Title: PRORSD1P – PrdX deacylase domain-containing protein 1 in Gallus gallus [A0A3Q3B0L2]

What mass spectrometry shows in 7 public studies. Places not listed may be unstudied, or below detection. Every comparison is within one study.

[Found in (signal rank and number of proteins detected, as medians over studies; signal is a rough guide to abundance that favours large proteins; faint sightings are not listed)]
  DT40 cells: rank 2500 of 5100 (2 studies, 2400 to 2600)
  liver: rank 2700 of 5300 (1 study)
  midbrain: rank 3000 of 5800 (1 study)
  bursa of Fabricius (Gallus gallus with Reticuloendotheliosis virus): rank 3000 of 5600 (1 study)
  chondrogenic micromass culture: rank 3900 of 5900 (1 study)

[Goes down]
  day 15 vs day 1 of chondrogenic culture [chondrogenic micromass cultures from chicken embryonic limb bud chondroprogenitor cells]: quantified only in Day 1 (n=3)

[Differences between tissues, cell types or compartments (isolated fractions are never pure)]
  migrasomes (trypsin) vs cell body [Gallus gallus embryo cells]: 1.3x lower (n=2)